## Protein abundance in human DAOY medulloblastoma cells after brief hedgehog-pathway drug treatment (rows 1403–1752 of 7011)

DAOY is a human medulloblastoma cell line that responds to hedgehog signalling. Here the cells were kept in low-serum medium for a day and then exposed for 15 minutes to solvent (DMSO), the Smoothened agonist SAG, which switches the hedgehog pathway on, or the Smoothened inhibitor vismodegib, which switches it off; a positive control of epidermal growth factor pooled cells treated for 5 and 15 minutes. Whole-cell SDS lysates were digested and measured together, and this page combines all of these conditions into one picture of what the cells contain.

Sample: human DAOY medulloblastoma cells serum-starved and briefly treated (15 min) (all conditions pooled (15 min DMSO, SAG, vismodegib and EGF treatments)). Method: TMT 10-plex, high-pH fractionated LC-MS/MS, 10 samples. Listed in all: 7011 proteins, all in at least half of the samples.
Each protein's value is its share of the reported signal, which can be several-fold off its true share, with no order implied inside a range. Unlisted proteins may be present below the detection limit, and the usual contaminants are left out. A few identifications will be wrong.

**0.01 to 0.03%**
{"Gene": "AASDHPPT", "Name": "L-aminoadipate-semialdehyde dehydrogenase-phosphopantetheinyl transferase"}
{"Gene": "ABCB7", "Name": "Iron-sulfur clusters transporter ABCB7, mitochondrial"}
{"Gene": "ABCF3", "Name": "ATP-binding cassette sub-family F member 3"}
{"Gene": "ADNP", "Name": "Activity-dependent neuroprotector homeobox protein"}
{"Gene": "ALCAM", "Name": "CD166 antigen"}
{"Gene": "ALDH18A1", "Name": "Delta-1-pyrroline-5-carboxylate synthase"}
{"Gene": "ANXA3", "Name": "Annexin A3"}
{"Gene": "APEH", "Name": "Acylamino-acid-releasing enzyme"}
{"Gene": "APOL2", "Name": "Apolipoprotein L2"}
{"Gene": "ARMC6", "Name": "Armadillo repeat-containing protein 6"}
{"Gene": "ARMT1", "Name": "Damage-control phosphatase ARMT1"}
{"Gene": "ARPC1A", "Name": "Actin-related protein 2/3 complex subunit 1A"}
{"Gene": "ARPC3", "Name": "Actin-related protein 2/3 complex subunit 3"}
{"Gene": "ARPC4", "Name": "Actin-related protein 2/3 complex subunit 4"}
{"Gene": "ARPIN", "Name": "Arpin"}
{"Gene": "ASH2L", "Name": "Set1/Ash2 histone methyltransferase complex subunit ASH2"}
{"Gene": "ASPH", "Name": "Aspartyl/asparaginyl beta-hydroxylase"}
{"Gene": "ATAD3A", "Name": "ATPase family AAA domain-containing protein 3A"}
{"Gene": "ATL3", "Name": "Atlastin-3"}
{"Gene": "ATP2C1", "Name": "Calcium-transporting ATPase type 2C member 1"}
{"Gene": "ATP5PF", "Name": "ATP synthase peripheral stalk subunit F6, mitochondrial"}
{"Gene": "ATP6V1C1", "Name": "V-type proton ATPase subunit C 1"}
{"Gene": "BAG2", "Name": "BAG family molecular chaperone regulator 2"}
{"Gene": "BIN1", "Name": "Myc box-dependent-interacting protein 1"}
{"Gene": "BMS1", "Name": "Ribosome biogenesis protein BMS1 homolog"}
{"Gene": "BOLA2", "Name": "BolA-like protein 2"}
{"Gene": "BYSL", "Name": "Bystin"}
{"Gene": "CADM1", "Name": "Cell adhesion molecule 1"}
{"Gene": "CAPNS1", "Name": "Calpain small subunit 1"}
{"Gene": "CCAR1", "Name": "Cell division cycle and apoptosis regulator protein 1"}
{"Gene": "CCDC86", "Name": "Coiled-coil domain-containing protein 86"}
{"Gene": "CD151", "Name": "CD151 antigen"}
{"Gene": "CD55", "Name": "Complement decay-accelerating factor"}
{"Gene": "CD59", "Name": "CD59 glycoprotein"}
{"Gene": "CD99L2", "Name": "CD99 antigen-like protein 2"}
{"Gene": "CDC16", "Name": "Cell division cycle protein 16 homolog"}
{"Gene": "CDC73", "Name": "Parafibromin"}
{"Gene": "CDK1", "Name": "Cyclin-dependent kinase 1"}
{"Gene": "CDK2AP1", "Name": "Cyclin-dependent kinase 2-associated protein 1"}
{"Gene": "CDK5", "Name": "Cyclin-dependent kinase 5"}
{"Gene": "CENPE", "Name": "Centromere-associated protein E"}
{"Gene": "CEP170", "Name": "Centrosomal protein of 170 kDa"}
{"Gene": "CFDP1", "Name": "Craniofacial development protein 1"}
{"Gene": "CGGBP1", "Name": "CGG triplet repeat-binding protein 1"}
{"Gene": "CHID1", "Name": "Chitinase domain-containing protein 1"}
{"Gene": "CHMP4A", "Name": "Charged multivesicular body protein 4a"}
{"Gene": "CHORDC1", "Name": "Cysteine and histidine-rich domain-containing protein 1"}
{"Gene": "CHTOP", "Name": "Chromatin target of PRMT1 protein"}
{"Gene": "CKMT1A", "Name": "Creatine kinase U-type, mitochondrial"}
{"Gene": "CLINT1", "Name": "Clathrin interactor 1"}
{"Gene": "CNPY3", "Name": "Protein canopy homolog 3"}
{"Gene": "COL1A1", "Name": "Collagen alpha-1(I) chain"}
{"Gene": "COL3A1", "Name": "Collagen alpha-1(III) chain"}
{"Gene": "COL6A3", "Name": "Collagen alpha-3(VI) chain"}
{"Gene": "COPG1", "Name": "Coatomer subunit gamma-1"}
{"Gene": "COPS4", "Name": "COP9 signalosome complex subunit 4"}
{"Gene": "COPS7A", "Name": "COP9 signalosome complex subunit 7a"}
{"Gene": "CPNE1", "Name": "Copine-1"}
{"Gene": "CPNE3", "Name": "Copine-3"}
{"Gene": "CPSF1", "Name": "Cleavage and polyadenylation specificity factor subunit 1"}
{"Gene": "CPSF6", "Name": "Cleavage and polyadenylation specificity factor subunit 6"}
{"Gene": "CPSF7", "Name": "Cleavage and polyadenylation specificity factor subunit 7"}
{"Gene": "CRK", "Name": "Adapter molecule crk"}
{"Gene": "CSK", "Name": "Tyrosine-protein kinase CSK"}
{"Gene": "CSTF2", "Name": "Cleavage stimulation factor subunit 2"}
{"Gene": "CSTF3", "Name": "Cleavage stimulation factor subunit 3"}
{"Gene": "CTR9", "Name": "RNA polymerase-associated protein CTR9 homolog"}
{"Gene": "CTSB", "Name": "Cathepsin B"}
{"Gene": "CTSC", "Name": "Dipeptidyl peptidase 1"}
{"Gene": "CUL3", "Name": "Cullin-3"}
{"Gene": "CYFIP1", "Name": "Cytoplasmic FMR1-interacting protein 1"}
{"Gene": "CYRIB", "Name": "CYFIP-related Rac1 interactor B"}
{"Gene": "DBR1", "Name": "Lariat debranching enzyme"}
{"Gene": "DBT", "Name": "Lipoamide acyltransferase component of branched-chain alpha-keto acid dehydrogenase complex, mitochondrial"}
{"Gene": "DFFA", "Name": "DNA fragmentation factor subunit alpha"}
{"Gene": "DHX16", "Name": "Pre-mRNA-splicing factor ATP-dependent RNA helicase DHX16"}
{"Gene": "DHX36", "Name": "ATP-dependent DNA/RNA helicase DHX36"}
{"Gene": "DMAP1", "Name": "DNA methyltransferase 1-associated protein 1"}
{"Gene": "DNPEP", "Name": "Aspartyl aminopeptidase"}
{"Gene": "DNPH1", "Name": "5-hydroxymethyl-dUMP N-hydrolase"}
{"Gene": "DOCK1", "Name": "Dedicator of cytokinesis protein 1"}
{"Gene": "DPAGT1", "Name": "UDP-N-acetylglucosamine--dolichyl-phosphate N-acetylglucosaminephosphotransferase"}
{"Gene": "DPP9", "Name": "Dipeptidyl peptidase 9"}
{"Gene": "DR1", "Name": "Protein Dr1"}
{"Gene": "DRG1", "Name": "Developmentally-regulated GTP-binding protein 1"}
{"Gene": "DSP", "Name": "Desmoplakin"}
{"Gene": "DTD1", "Name": "D-aminoacyl-tRNA deacylase 1"}
{"Gene": "DTX3L", "Name": "E3 ubiquitin-protein ligase DTX3L"}
{"Gene": "DUS3L", "Name": "tRNA-dihydrouridine(47) synthase [NAD(P)(+)]-like"}
{"Gene": "DUT", "Name": "Deoxyuridine 5'-triphosphate nucleotidohydrolase, mitochondrial"}
{"Gene": "DYNLL1", "Name": "Dynein light chain 1, cytoplasmic"}
{"Gene": "ECE1", "Name": "Endothelin-converting enzyme 1"}
{"Gene": "EDC4", "Name": "Enhancer of mRNA-decapping protein 4"}
{"Gene": "EFHD2", "Name": "EF-hand domain-containing protein D2"}
{"Gene": "EIF2B1", "Name": "Translation initiation factor eIF2B subunit alpha"}
{"Gene": "EIF2B3", "Name": "Translation initiation factor eIF2B subunit gamma"}
{"Gene": "EIF2S3", "Name": "Eukaryotic translation initiation factor 2 subunit 3"}
{"Gene": "EIF3F", "Name": "Eukaryotic translation initiation factor 3 subunit F"}
{"Gene": "EIF3K", "Name": "Eukaryotic translation initiation factor 3 subunit K"}
{"Gene": "EIF4E", "Name": "Eukaryotic translation initiation factor 4E"}
{"Gene": "EIF4EBP1", "Name": "Eukaryotic translation initiation factor 4E-binding protein 1"}
{"Gene": "EIF4G3", "Name": "Eukaryotic translation initiation factor 4 gamma 3"}
{"Gene": "EMD", "Name": "Emerin"}
{"Gene": "ENSA", "Name": "Alpha-endosulfine"}
{"Gene": "ERC1", "Name": "ELKS/Rab6-interacting/CAST family member 1"}
{"Gene": "ERGIC2", "Name": "Endoplasmic reticulum-Golgi intermediate compartment protein 2"}
{"Gene": "ERO1A", "Name": "ERO1-like protein alpha"}
{"Gene": "EXOSC10", "Name": "Exosome complex component 10"}
{"Gene": "EXOSC6", "Name": "Exosome complex component MTR3"}
{"Gene": "EXOSC8", "Name": "Exosome complex component RRP43"}
{"Gene": "FAF1", "Name": "FAS-associated factor 1"}
{"Gene": "FAM120A", "Name": "Constitutive coactivator of PPAR-gamma-like protein 1"}
{"Gene": "FAU", "Name": "Ubiquitin-like FUBI-ribosomal protein eS30 fusion protein"}
{"Gene": "FDPS", "Name": "Farnesyl pyrophosphate synthase"}
{"Gene": "FHL3", "Name": "Four and a half LIM domains protein 3"}
{"Gene": "FILIP1L", "Name": "Filamin A-interacting protein 1-like"}
{"Gene": "FNBP1L", "Name": "Formin-binding protein 1-like"}
{"Gene": "G3BP1", "Name": "Ras GTPase-activating protein-binding protein 1"}
{"Gene": "GABARAP", "Name": "Gamma-aminobutyric acid receptor-associated protein"}
{"Gene": "GATAD2B", "Name": "Transcriptional repressor p66-beta"}
{"Gene": "GBP2", "Name": "Guanylate-binding protein 2"}
{"Gene": "GDAP1", "Name": "Ganglioside-induced differentiation-associated protein 1"}
{"Gene": "GFM1", "Name": "Elongation factor G, mitochondrial"}
{"Gene": "GIGYF2", "Name": "GRB10-interacting GYF protein 2"}
{"Gene": "GLMN", "Name": "Glomulin"}
{"Gene": "GLRX3", "Name": "Glutaredoxin-3"}
{"Gene": "GMPR2", "Name": "GMP reductase 2"}
{"Gene": "GNA11", "Name": "Guanine nucleotide-binding protein subunit alpha-11"}
{"Gene": "GNPAT", "Name": "Dihydroxyacetone phosphate acyltransferase"}
{"Gene": "GOLM1", "Name": "Golgi membrane protein 1"}
{"Gene": "GOLPH3", "Name": "Golgi phosphoprotein 3"}
{"Gene": "GOSR1", "Name": "Golgi SNAP receptor complex member 1"}
{"Gene": "GPD1L", "Name": "Glycerol-3-phosphate dehydrogenase 1-like protein"}
{"Gene": "GPX8", "Name": "Probable glutathione peroxidase 8"}
{"Gene": "GRHPR", "Name": "Glyoxylate reductase/hydroxypyruvate reductase"}
{"Gene": "GTF2E2", "Name": "Transcription initiation factor IIE subunit beta"}
{"Gene": "GTF3C1", "Name": "General transcription factor 3C polypeptide 1"}
{"Gene": "GTF3C5", "Name": "General transcription factor 3C polypeptide 5"}
{"Gene": "GUSB", "Name": "Beta-glucuronidase"}
{"Gene": "HACD3", "Name": "Very-long-chain (3R)-3-hydroxyacyl-CoA dehydratase 3"}
{"Gene": "HEATR1", "Name": "HEAT repeat-containing protein 1"}
{"Gene": "HSPA14", "Name": "Heat shock 70 kDa protein 14"}
{"Gene": "HTATSF1", "Name": "17S U2 SnRNP complex component HTATSF1"}
{"Gene": "IARS2", "Name": "Isoleucine--tRNA ligase, mitochondrial"}
{"Gene": "ICAM1", "Name": "Intercellular adhesion molecule 1"}
{"Gene": "ILKAP", "Name": "Integrin-linked kinase-associated serine/threonine phosphatase 2C"}
{"Gene": "ILVBL", "Name": "2-hydroxyacyl-CoA lyase 2"}
{"Gene": "IPO5", "Name": "Importin-5"}
{"Gene": "ISG15", "Name": "Ubiquitin-like protein ISG15"}
{"Gene": "ISY1", "Name": "Pre-mRNA-splicing factor ISY1 homolog"}
{"Gene": "ITGA2", "Name": "Integrin alpha-2"}
{"Gene": "ITGAV", "Name": "Integrin alpha-V"}
{"Gene": "KGD4", "Name": "Alpha-ketoglutarate dehydrogenase component 4"}
{"Gene": "KPNA1", "Name": "Importin subunit alpha-5"}
{"Gene": "KRI1", "Name": "Protein KRI1 homolog"}
{"Gene": "KYAT3", "Name": "Kynurenine--oxoglutarate transaminase 3"}
{"Gene": "LANCL1", "Name": "Glutathione S-transferase LANCL1"}
{"Gene": "LARP7", "Name": "La-related protein 7"}
{"Gene": "LCLAT1", "Name": "Lysocardiolipin acyltransferase 1"}
{"Gene": "LIG3", "Name": "DNA ligase 3"}
{"Gene": "LIMS1", "Name": "LIM and senescent cell antigen-like-containing domain protein 1"}
{"Gene": "LMAN2", "Name": "Vesicular integral-membrane protein VIP36"}
{"Gene": "LMCD1", "Name": "LIM and cysteine-rich domains protein 1"}
{"Gene": "LPP", "Name": "Lipoma-preferred partner"}
{"Gene": "LRRFIP1", "Name": "Leucine-rich repeat flightless-interacting protein 1"}
{"Gene": "LSM1", "Name": "U6 snRNA-associated Sm-like protein LSm1"}
{"Gene": "LUC7L2", "Name": "Putative RNA-binding protein Luc7-like 2"}
{"Gene": "LUC7L3", "Name": "Luc7-like protein 3"}
{"Gene": "MAD1L1", "Name": "Mitotic spindle assembly checkpoint protein MAD1"}
{"Gene": "MAGT1", "Name": "Dolichyl-diphosphooligosaccharide--protein glycosyltransferase subunit MAGT1"}
{"Gene": "MAN1B1", "Name": "Endoplasmic reticulum mannosyl-oligosaccharide 1,2-alpha-mannosidase"}
{"Gene": "MAX", "Name": "Protein max"}
{"Gene": "MBOAT7", "Name": "Membrane-bound acylglycerophosphatidylinositol O-acyltransferase MBOAT7"}
{"Gene": "MDC1", "Name": "Mediator of DNA damage checkpoint protein 1"}
{"Gene": "ME1", "Name": "NADP-dependent malic enzyme"}
{"Gene": "MESD", "Name": "LRP chaperone MESD"}
{"Gene": "METTL14", "Name": "N(6)-adenosine-methyltransferase non-catalytic subunit METTL14"}
{"Gene": "MICOS10", "Name": "MICOS complex subunit MIC10"}
{"Gene": "MICOS13", "Name": "MICOS complex subunit MIC13"}
{"Gene": "MKI67", "Name": "Proliferation marker protein Ki-67"}
{"Gene": "MLF2", "Name": "Myeloid leukemia factor 2"}
{"Gene": "MMP14", "Name": "Matrix metalloproteinase-14"}
{"Gene": "MRPL28", "Name": "Large ribosomal subunit protein bL28m"}
{"Gene": "MRPL3", "Name": "Large ribosomal subunit protein uL3m"}
{"Gene": "MRPL49", "Name": "Large ribosomal subunit protein mL49"}
{"Gene": "MRPS15", "Name": "Small ribosomal subunit protein uS15m"}
{"Gene": "MRPS2", "Name": "Small ribosomal subunit protein uS2m"}
{"Gene": "MRPS6", "Name": "Small ribosomal subunit protein bS6m"}
{"Gene": "MRPS7", "Name": "Small ribosomal subunit protein uS7m"}
{"Gene": "MRTO4", "Name": "mRNA turnover protein 4 homolog"}
{"Gene": "MTPN", "Name": "Myotrophin"}
{"Gene": "MTRES1", "Name": "Mitochondrial transcription rescue factor 1"}
{"Gene": "MYO1B", "Name": "Unconventional myosin-Ib"}
{"Gene": "MYO1D", "Name": "Unconventional myosin-Id"}
{"Gene": "MYO5A", "Name": "Unconventional myosin-Va"}
{"Gene": "MYOF", "Name": "Myoferlin"}
{"Gene": "NAPA", "Name": "Alpha-soluble NSF attachment protein"}
{"Gene": "NAT10", "Name": "RNA cytidine acetyltransferase"}
{"Gene": "NBN", "Name": "Nibrin"}
{"Gene": "NCBP1", "Name": "Nuclear cap-binding protein subunit 1"}
{"Gene": "NCBP2", "Name": "Nuclear cap-binding protein subunit 2"}
{"Gene": "NCBP3", "Name": "Nuclear cap-binding protein subunit 3"}
{"Gene": "NDRG2", "Name": "Protein NDRG2"}
{"Gene": "NDUFA10", "Name": "NADH dehydrogenase [ubiquinone] 1 alpha subcomplex subunit 10, mitochondrial"}
{"Gene": "NDUFAF2", "Name": "NADH dehydrogenase [ubiquinone] 1 alpha subcomplex assembly factor 2"}
{"Gene": "NDUFB9", "Name": "NADH dehydrogenase [ubiquinone] 1 beta subcomplex subunit 9"}
{"Gene": "NDUFS4", "Name": "NADH dehydrogenase [ubiquinone] iron-sulfur protein 4, mitochondrial"}
{"Gene": "NELFB", "Name": "Negative elongation factor B"}
{"Gene": "NELFE", "Name": "Negative elongation factor E"}
{"Gene": "NIBAN1", "Name": "Protein Niban 1"}
{"Gene": "NNT", "Name": "NAD(P) transhydrogenase, mitochondrial"}
{"Gene": "NSDHL", "Name": "Sterol-4-alpha-carboxylate 3-dehydrogenase, decarboxylating"}
{"Gene": "NSUN2", "Name": "RNA cytosine C(5)-methyltransferase NSUN2"}
{"Gene": "NUDCD2", "Name": "NudC domain-containing protein 2"}
{"Gene": "NUDCD3", "Name": "NudC domain-containing protein 3"}
{"Gene": "NUP62", "Name": "Nuclear pore glycoprotein p62"}
{"Gene": "OCIAD1", "Name": "OCIA domain-containing protein 1"}
{"Gene": "OSBP", "Name": "Oxysterol-binding protein 1"}
{"Gene": "OTUB1", "Name": "Ubiquitin thioesterase OTUB1"}
{"Gene": "P0DN76", "Name": ""}
{"Gene": "PALLD", "Name": "Palladin"}
{"Gene": "PALS2", "Name": "Protein PALS2"}
{"Gene": "PARN", "Name": "Poly(A)-specific ribonuclease PARN"}
{"Gene": "PBRM1", "Name": "Protein polybromo-1"}
{"Gene": "PBXIP1", "Name": "Pre-B-cell leukemia transcription factor-interacting protein 1"}
{"Gene": "PC", "Name": "Pyruvate carboxylase, mitochondrial"}
{"Gene": "PCK2", "Name": "Phosphoenolpyruvate carboxykinase [GTP], mitochondrial"}
{"Gene": "PDCD4", "Name": "Programmed cell death protein 4"}
{"Gene": "PDCD6", "Name": "Programmed cell death protein 6"}
{"Gene": "PEA15", "Name": "Astrocytic phosphoprotein PEA-15"}
{"Gene": "PELO", "Name": "Protein pelota homolog"}
{"Gene": "PES1", "Name": "Pescadillo homolog"}
{"Gene": "PEX14", "Name": "Peroxisomal membrane protein PEX14"}
{"Gene": "PFN2", "Name": "Profilin-2"}
{"Gene": "PHF3", "Name": "PHD finger protein 3"}
{"Gene": "PHPT1", "Name": "14 kDa phosphohistidine phosphatase"}
{"Gene": "PICALM", "Name": "Phosphatidylinositol-binding clathrin assembly protein"}
{"Gene": "PIGT", "Name": "GPI-anchor transamidase component PIGT"}
{"Gene": "PIK3R1", "Name": "Phosphatidylinositol 3-kinase regulatory subunit alpha"}
{"Gene": "PITHD1", "Name": "PITH domain-containing protein 1"}
{"Gene": "PITPNB", "Name": "Phosphatidylinositol transfer protein beta isoform"}
{"Gene": "POLE3", "Name": "DNA polymerase epsilon subunit 3"}
{"Gene": "POLR1A", "Name": "DNA-directed RNA polymerase I subunit RPA1"}
{"Gene": "POLR1E", "Name": "DNA-directed RNA polymerase I subunit RPA49"}
{"Gene": "PPIG", "Name": "Peptidyl-prolyl cis-trans isomerase G"}
{"Gene": "PPIH", "Name": "Peptidyl-prolyl cis-trans isomerase H"}
{"Gene": "PPIL3", "Name": "Peptidyl-prolyl cis-trans isomerase-like 3"}
{"Gene": "PPM1A", "Name": "Protein phosphatase 1A"}
{"Gene": "PPP1R18", "Name": "Phostensin"}
{"Gene": "PPP6C", "Name": "Serine/threonine-protein phosphatase 6 catalytic subunit"}
{"Gene": "PRCC", "Name": "Proline-rich protein PRCC"}
{"Gene": "PRDX4", "Name": "Peroxiredoxin-4"}
{"Gene": "PRKRIP1", "Name": "PRKR-interacting protein 1"}
{"Gene": "PRPSAP2", "Name": "Phosphoribosyl pyrophosphate synthase-associated protein 2"}
{"Gene": "PUS7", "Name": "Pseudouridylate synthase 7 homolog"}
{"Gene": "PYCR2", "Name": "Pyrroline-5-carboxylate reductase 2"}
{"Gene": "RAB3GAP2", "Name": "Rab3 GTPase-activating protein non-catalytic subunit"}
{"Gene": "RAB8A", "Name": "Ras-related protein Rab-8A"}
{"Gene": "RABEP1", "Name": "Rab GTPase-binding effector protein 1"}
{"Gene": "RAD23A", "Name": "UV excision repair protein RAD23 homolog A"}
{"Gene": "RALA", "Name": "Ras-related protein Ral-A"}
{"Gene": "RBBP4", "Name": "Histone-binding protein RBBP4"}
{"Gene": "RCN3", "Name": "Reticulocalbin-3"}
{"Gene": "RELA", "Name": "Transcription factor p65"}
{"Gene": "RFC1", "Name": "Replication factor C subunit 1"}
{"Gene": "RFC4", "Name": "Replication factor C subunit 4"}
{"Gene": "RHEB", "Name": "GTP-binding protein Rheb"}
{"Gene": "RHOA", "Name": "Transforming protein RhoA"}
{"Gene": "RIC8A", "Name": "Chaperone Ric-8A"}
{"Gene": "RNASEH2A", "Name": "Ribonuclease H2 subunit A"}
{"Gene": "RNF114", "Name": "E3 ubiquitin-protein ligase RNF114"}
{"Gene": "ROCK2", "Name": "Rho-associated protein kinase 2"}
{"Gene": "RPAP3", "Name": "RNA polymerase II-associated protein 3"}
{"Gene": "RPL3L", "Name": "Ribosomal protein uL3-like"}
{"Gene": "RPRD2", "Name": "Regulation of nuclear pre-mRNA domain-containing protein 2"}
{"Gene": "RPS14", "Name": "Small ribosomal subunit protein uS11"}
{"Gene": "RPS27", "Name": "Small ribosomal subunit protein eS27"}
{"Gene": "RRM1", "Name": "Ribonucleoside-diphosphate reductase large subunit"}
{"Gene": "RRP1B", "Name": "Ribosomal RNA processing protein 1 homolog B"}
{"Gene": "RRP9", "Name": "U3 small nucleolar RNA-interacting protein 2"}
{"Gene": "RSL24D1", "Name": "Probable ribosome biogenesis protein RLP24"}
{"Gene": "RTF1", "Name": "RNA polymerase-associated protein RTF1 homolog"}
{"Gene": "RTN4", "Name": "Reticulon-4"}
{"Gene": "RUFY1", "Name": "RUN and FYVE domain-containing protein 1"}
{"Gene": "SCAF11", "Name": "Protein SCAF11"}
{"Gene": "SEC13", "Name": "Protein SEC13 homolog"}
{"Gene": "SEC23IP", "Name": "SEC23-interacting protein"}
{"Gene": "SEPTIN11", "Name": "Septin-11"}
{"Gene": "SLC25A22", "Name": "Mitochondrial glutamate carrier 1"}
{"Gene": "SLC30A9", "Name": "Proton-coupled zinc antiporter SLC30A9, mitochondrial"}
{"Gene": "SLFN11", "Name": "Schlafen family member 11"}
{"Gene": "SMARCA4", "Name": "SWI/SNF-related matrix-associated actin-dependent regulator of chromatin subfamily A member 4"}
{"Gene": "SMARCA5", "Name": "SWI/SNF-related matrix-associated actin-dependent regulator of chromatin subfamily A member 5"}
{"Gene": "SMARCB1", "Name": "SWI/SNF-related matrix-associated actin-dependent regulator of chromatin subfamily B member 1"}
{"Gene": "SMC5", "Name": "Structural maintenance of chromosomes protein 5"}
{"Gene": "SMN1", "Name": "Survival motor neuron protein"}
{"Gene": "SMS", "Name": "Spermine synthase"}
{"Gene": "SNRNP40", "Name": "U5 small nuclear ribonucleoprotein 40 kDa protein"}
{"Gene": "SPCS2", "Name": "Signal peptidase complex subunit 2"}
{"Gene": "SRP72", "Name": "Signal recognition particle subunit SRP72"}
{"Gene": "SRPRB", "Name": "Signal recognition particle receptor subunit beta"}
{"Gene": "STAU1", "Name": "Double-stranded RNA-binding protein Staufen homolog 1"}
{"Gene": "STK39", "Name": "STE20/SPS1-related proline-alanine-rich protein kinase"}
{"Gene": "SYAP1", "Name": "Synapse-associated protein 1"}
{"Gene": "SYNJ2BP", "Name": "Synaptojanin-2-binding protein"}
{"Gene": "SYVN1", "Name": "E3 ubiquitin-protein ligase synoviolin"}
{"Gene": "TATDN1", "Name": "Deoxyribonuclease TATDN1"}
{"Gene": "TBCB", "Name": "Tubulin-folding cofactor B"}
{"Gene": "TBCE", "Name": "Tubulin-specific chaperone E"}
{"Gene": "TBL1XR1", "Name": "F-box-like/WD repeat-containing protein TBL1XR1"}
{"Gene": "TBL2", "Name": "Transducin beta-like protein 2"}
{"Gene": "TFRC", "Name": "Transferrin receptor protein 1"}
{"Gene": "TIA1", "Name": "Cytotoxic granule associated RNA binding protein TIA1"}
{"Gene": "TJP1", "Name": "Tight junction protein 1"}
{"Gene": "TMEM214", "Name": "Transmembrane protein 214"}
{"Gene": "TMEM33", "Name": "Transmembrane protein 33"}
{"Gene": "TMPO", "Name": "Lamina-associated polypeptide 2, isoform alpha"}
{"Gene": "TMTC3", "Name": "Protein O-mannosyl-transferase TMTC3"}
{"Gene": "TNPO3", "Name": "Transportin-3"}
{"Gene": "TOMM34", "Name": "Mitochondrial import receptor subunit TOM34"}
{"Gene": "TP53", "Name": "Cellular tumor antigen p53"}
{"Gene": "TRA2B", "Name": "Transformer-2 protein homolog beta"}
{"Gene": "TRIM56", "Name": "E3 ubiquitin-protein ligase TRIM56"}
{"Gene": "TRIP10", "Name": "Cdc42-interacting protein 4"}
{"Gene": "TRMT112", "Name": "Multifunctional methyltransferase subunit TRM112-like protein"}
{"Gene": "TSFM", "Name": "Elongation factor Ts, mitochondrial"}
{"Gene": "UBE2D2", "Name": "Ubiquitin-conjugating enzyme E2 D2"}
{"Gene": "UBFD1", "Name": "Ubiquitin domain-containing protein UBFD1"}
{"Gene": "UBR7", "Name": "Putative E3 ubiquitin-protein ligase UBR7"}
{"Gene": "UBXN7", "Name": "UBX domain-containing protein 7"}
{"Gene": "UFL1", "Name": "E3 UFM1-protein ligase 1"}
{"Gene": "UQCC2", "Name": "Ubiquinol-cytochrome c reductase complex assembly factor 2"}
{"Gene": "UQCRB", "Name": "Cytochrome b-c1 complex subunit 7"}
{"Gene": "USP14", "Name": "Ubiquitin carboxyl-terminal hydrolase 14"}
{"Gene": "VAMP5", "Name": "Vesicle-associated membrane protein 5"}
{"Gene": "VIPAS39", "Name": "Spermatogenesis-defective protein 39 homolog"}
{"Gene": "WARS2", "Name": "Tryptophan--tRNA ligase, mitochondrial"}
{"Gene": "WASHC4", "Name": "WASH complex subunit 4"}
{"Gene": "WBP11", "Name": "WW domain-binding protein 11"}
{"Gene": "WDR46", "Name": "WD repeat-containing protein 46"}
{"Gene": "WDR48", "Name": "WD repeat-containing protein 48"}
{"Gene": "WDR5", "Name": "WD repeat-containing protein 5"}
{"Gene": "XAB2", "Name": "Pre-mRNA-splicing factor SYF1"}
{"Gene": "YTHDC1", "Name": "YTH domain-containing protein 1"}
{"Gene": "ZC3H13", "Name": "Zinc finger CCCH domain-containing protein 13"}
{"Gene": "ZC3H14", "Name": "Zinc finger CCCH domain-containing protein 14"}
{"Gene": "ZC3HAV1", "Name": "Zinc finger CCCH-type antiviral protein 1"}
{"Gene": "ZNF830", "Name": "Zinc finger protein 830"}
{"Gene": "ZPR1", "Name": "Zinc finger protein ZPR1"}
{"Gene": "ZW10", "Name": "Centromere/kinetochore protein zw10 homolog"}